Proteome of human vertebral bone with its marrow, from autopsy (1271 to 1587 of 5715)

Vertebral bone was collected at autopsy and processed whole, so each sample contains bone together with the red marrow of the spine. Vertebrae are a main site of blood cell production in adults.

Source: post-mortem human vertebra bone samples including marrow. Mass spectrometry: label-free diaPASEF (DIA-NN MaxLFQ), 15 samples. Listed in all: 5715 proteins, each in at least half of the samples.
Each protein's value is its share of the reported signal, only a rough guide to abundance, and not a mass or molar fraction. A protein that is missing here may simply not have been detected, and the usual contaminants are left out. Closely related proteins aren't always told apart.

THYN1: 120 ppm; COX6C: 120 ppm; RTCB: 120 ppm; PFDN5: 120 ppm; MPP1: 120 ppm; RCN2: 120 ppm, detected in 14 of 15; PRCP: 120 ppm; RPS23: 120 ppm; LSM7: 120 ppm; CSK: 120 ppm.
SRCAP: 120 ppm, detected in 14 of 15; DCXR: 120 ppm; GLRX3: 120 ppm; PITHD1: 120 ppm; NID1: 120 ppm; GNG12: 120 ppm, detected in 14 of 15; SYT4: 110 ppm, detected in 13 of 15; EIF5: 110 ppm; VARS1: 110 ppm; NAP1L1: 110 ppm.
NUCB2: 110 ppm; ITGB3: 110 ppm; ELOB: 110 ppm; PCBD1: 110 ppm; ARCN1: 110 ppm; SUCLG1: 110 ppm; SRSF9: 110 ppm; PADI2: 110 ppm; NUP210: 110 ppm; XPO1: 110 ppm.
OLR1: 110 ppm; NUP93: 110 ppm; CENPF: 110 ppm; SARS1: 110 ppm; RO60: 110 ppm; LAMC1: 110 ppm; HMGA1: 110 ppm; CHMP6: 110 ppm; CSNK2B: 110 ppm; PSMD7: 110 ppm.
XPO7: 110 ppm; ALPL: 110 ppm; DDX39B: 110 ppm; DCK: 110 ppm; SPCS3: 110 ppm; CELF2: 110 ppm; STX7: 110 ppm; RSL1D1: 110 ppm; DOK3: 110 ppm; DBI: 110 ppm.
CBFB: 110 ppm; TMX3: 110 ppm; COMT: 110 ppm; MYO19: 110 ppm, detected in 14 of 15; HSD17B12: 110 ppm; VAMP8: 110 ppm; SLAIN2: 110 ppm, detected in 12 of 15; AHSA1: 110 ppm; NCEH1: 110 ppm; DPP3: 110 ppm.
CAB39: 110 ppm; GNAI3: 110 ppm; ERAP1: 110 ppm; MMRN1: 110 ppm; EIF4E: 110 ppm; SH3GLB2: 110 ppm; FUBP3: 110 ppm; TPT1: 110 ppm; VPS4A: 110 ppm; CES1: 110 ppm.
VPS11: 110 ppm; SPTLC1: 110 ppm; TCN1: 110 ppm; RAB1A/RAB1B: 110 ppm; PITPNB: 110 ppm; EFL1: 110 ppm; PEF1: 110 ppm; CASP3: 110 ppm; KHDRBS1: 110 ppm; PI4KA: 110 ppm.
EFTUD2: 110 ppm; CSNK2A1: 110 ppm; SYPL1: 110 ppm; VPS13A: 110 ppm; SNRNP200: 110 ppm; VCAN: 110 ppm; UFM1: 110 ppm; KDM3B: 110 ppm; SERBP1: 110 ppm; GOLM1: 110 ppm.
STK10: 110 ppm; ATL3: 110 ppm; AIP: 110 ppm; CALD1: 110 ppm; PYGB: 110 ppm; EIF2AK2: 110 ppm; RHEB: 110 ppm; GNS: 110 ppm; PSMD5: 110 ppm; GNAS: 110 ppm.
CHCHD3: 110 ppm; RPL9: 110 ppm; LHPP: 110 ppm; CTBS: 110 ppm; MAGT1: 110 ppm; DPM1: 110 ppm; PREP: 110 ppm; EIF6: 100 ppm; ENTPD1: 100 ppm; SF3B1: 100 ppm.
VRK1: 100 ppm; LPCAT2: 100 ppm; TMX4: 100 ppm; HSPH1: 100 ppm; DOCK8: 100 ppm; PGM2L1: 100 ppm; CRKL: 100 ppm; PSMB8: 100 ppm; BRD10: 100 ppm; SORD: 100 ppm.
STXBP2: 100 ppm; CD5: 100 ppm; SIGLEC1: 100 ppm; NIF3L1: 100 ppm; MMP2: 100 ppm, detected in 14 of 15; TIMM10: 100 ppm; COPB1: 100 ppm; PSMD12: 100 ppm; DNPEP: 100 ppm; GTF2I: 100 ppm.
DNAJC13: 100 ppm; PRELP: 100 ppm; SRGN: 100 ppm; ATP5F1E/ATP5F1EP2: 100 ppm; BRK1: 100 ppm; ALOX15: 100 ppm; VPS13C: 100 ppm; AKAP9: 100 ppm; ADGRE5: 100 ppm; RBMX/RBMXL1: 100 ppm.
UBA2: 100 ppm; MYDGF: 100 ppm; HNRNPUL1: 100 ppm; PLEK: 100 ppm; PRPF8: 100 ppm; GMPPA: 100 ppm; MIEN1: 100 ppm; FGR: 100 ppm; MYL4: 100 ppm; NDUFS4: 100 ppm.
CALU: 100 ppm; RMDN3: 100 ppm; MYO1C: 100 ppm; IL16: 100 ppm; APOA4: 100 ppm; PLS3: 100 ppm; ATP6V1C1: 100 ppm; ACO1: 100 ppm; PGRMC2: 100 ppm; GNG5: 100 ppm.
CERT1: 100 ppm; TTLL12: 100 ppm; RAB44: 100 ppm; NHP2: 100 ppm; GYS1: 100 ppm; CD5L: 100 ppm; ACOT2/ACOT1: 100 ppm; BAG6: 100 ppm; CD177: 100 ppm; TAGLN: 100 ppm.
NARS1: 100 ppm; QARS1: 100 ppm; NIT2: 100 ppm; PSMD3: 100 ppm; NCSTN: 100 ppm; IPO5: 100 ppm; ADAM8: 99 ppm, detected in 13 of 15; CHMP1A: 99 ppm; GM2A: 99 ppm; RNASEH2A: 99 ppm.
NDUFA9: 99 ppm; SMC2: 99 ppm; CNPY2: 99 ppm; IMPDH1: 99 ppm; AGT: 99 ppm; DNAJC9: 99 ppm; PPP3CA: 99 ppm; HLA-DPA1: 99 ppm; RPL32: 99 ppm; BLTP2: 99 ppm.
RPS24: 98 ppm; GSPT1/GSPT2: 98 ppm; AP1G1: 98 ppm; SERPINH1: 98 ppm; ETF1: 98 ppm; COASY: 98 ppm; ALDH3A2: 98 ppm; CHMP1B: 98 ppm; SYNE3: 98 ppm; SEC62: 98 ppm.
CNP: 98 ppm; LRPAP1: 98 ppm; RAB18: 98 ppm; BZW1: 98 ppm; FAH: 98 ppm; TNFAIP8: 98 ppm; NDST2: 98 ppm; SNU13: 97 ppm; GABARAPL2: 97 ppm; S100A13: 97 ppm.
PLEKHO2: 97 ppm; NOMO3/NOMO2: 97 ppm; ARHGAP4: 97 ppm; PLAA: 97 ppm; CKAP2: 97 ppm, detected in 13 of 15; KIF20B: 97 ppm; DAAM1: 97 ppm; PPCS: 97 ppm; CEBPE: 97 ppm; ARL8B: 96 ppm.
CYB5R1: 96 ppm; ECI1: 96 ppm; VAPA: 96 ppm; ARHGAP25: 96 ppm; SDR39U1: 96 ppm; RBM14: 96 ppm; CD38: 96 ppm; IDH3A: 96 ppm; PABPC4: 96 ppm; TGFB1: 96 ppm.
LSM4: 96 ppm; GNG2: 95 ppm, detected in 14 of 15; WARS1: 95 ppm; CAD: 95 ppm; PHF5A: 95 ppm; PRKAR2B: 95 ppm; CAPN2: 95 ppm; IGBP1: 95 ppm; SEPTIN2: 95 ppm; HNMT: 95 ppm.
FCGR3A: 95 ppm; TWF2: 95 ppm; BUB3: 94 ppm; RAB3D: 94 ppm; DDX21: 94 ppm; HBQ1: 94 ppm; GLB1: 94 ppm; MRE11: 94 ppm; DLG2: 94 ppm; TMEM68: 94 ppm, detected in 12 of 15.
GRK2: 93 ppm; SMARCA5: 93 ppm; EDF1: 93 ppm; ADD2: 93 ppm; AP1S2: 93 ppm; ASS1: 93 ppm; NAXE: 93 ppm; NIPSNAP2: 93 ppm; PRKAR2A: 93 ppm; CLTB: 93 ppm.
GBE1: 93 ppm; MOB1B/MOB1A: 92 ppm; AKR7A2: 92 ppm; COX7A2: 92 ppm; BZW2: 92 ppm; MMP3: 92 ppm, detected in 14 of 15; GLG1: 92 ppm; LSM2: 92 ppm, detected in 14 of 15; RALB: 92 ppm; RAB2B: 92 ppm.
SRPRA: 92 ppm; RAB5B: 92 ppm; CYP4F8/CYP4F3: 91 ppm; CZIB: 91 ppm; SKIC8: 91 ppm; CDC42BPA: 91 ppm; FCAR: 91 ppm; PTPRJ: 91 ppm; PIP4K2A: 91 ppm; HEBP2: 91 ppm.
CPSF1: 91 ppm; COPS6: 91 ppm; ATP1B3: 91 ppm; DKC1: 91 ppm; RTN1: 91 ppm; UBA6: 91 ppm; RANGAP1: 91 ppm; UFD1: 90 ppm; RBP4: 90 ppm; PRKCD: 90 ppm.
PDXK: 90 ppm; GNPDA1: 90 ppm; ATG3: 90 ppm; RAD50: 90 ppm; PGK2: 90 ppm; KLC4: 90 ppm; SNRPE: 90 ppm; MESD: 90 ppm; SEC23A: 89 ppm; FOCAD: 89 ppm.
ACSL3: 89 ppm; NDUFV2: 89 ppm; RBBP7: 89 ppm; U2SURP: 89 ppm; WDR5: 89 ppm; NENF: 89 ppm; TIMM13: 89 ppm; TARDBP: 89 ppm; CNOT3: 89 ppm, detected in 14 of 15; ATP6V1D: 89 ppm.
NAAA: 89 ppm; IMPA1: 89 ppm; SH3GL1: 89 ppm; RPL21: 89 ppm; COPG1: 88 ppm; PEPD: 88 ppm; KIF5B: 88 ppm.